# Compounds identified in culture supernatant of the cyanobacterium Leptolyngbya boryana PCC 6306

Leptolyngbya boryana is a thin filamentous cyanobacterium without heterocysts. It was grown in shaking flasks, and after the cells were centrifuged out, the culture medium was concentrated by solid-phase extraction. LC-MS/MS spectra were then compared with spectral libraries to name the released compounds.

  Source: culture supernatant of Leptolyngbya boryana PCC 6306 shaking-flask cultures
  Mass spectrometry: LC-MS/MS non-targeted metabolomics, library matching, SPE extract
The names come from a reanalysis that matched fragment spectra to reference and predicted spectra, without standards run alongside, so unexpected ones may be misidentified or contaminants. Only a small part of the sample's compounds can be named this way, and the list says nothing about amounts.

  Dihydroactinidiolide
  Loliolide
  Lumichrome
  N6-Threonylcarbamoyladenosine
  Val-Trp
  Val-Tyr

The dipeptides Val-Trp and Val-Tyr probably arise from protein breakdown, and the exact order of residues is uncertain from library matching alone. Lumichrome is a photodegradation product of riboflavin, which is expected in illuminated cultures.